Fam210b (Family with sequence similarity 210, member B) in Rattus norvegicus [B2RYM8]

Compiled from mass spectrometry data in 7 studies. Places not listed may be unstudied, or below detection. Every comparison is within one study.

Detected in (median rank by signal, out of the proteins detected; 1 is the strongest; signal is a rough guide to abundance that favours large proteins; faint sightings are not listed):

- Sertoli cells  no. 1500 of 4400 (1 study)
- heart left ventricle  no. 1600 of 3300 (2 studies, 1300 to 1900)
- spermatocytes  no. 2700 of 4300 (1 study)
- heart  no. 4100 of 6700 (1 study)
- hippocampus  no. 5000 of 8500 (2 studies, 4900 to 5100)

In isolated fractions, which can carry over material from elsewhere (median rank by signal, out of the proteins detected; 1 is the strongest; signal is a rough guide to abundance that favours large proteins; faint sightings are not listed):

- liver, microsomes  no. 1100 of 5400 (1 study)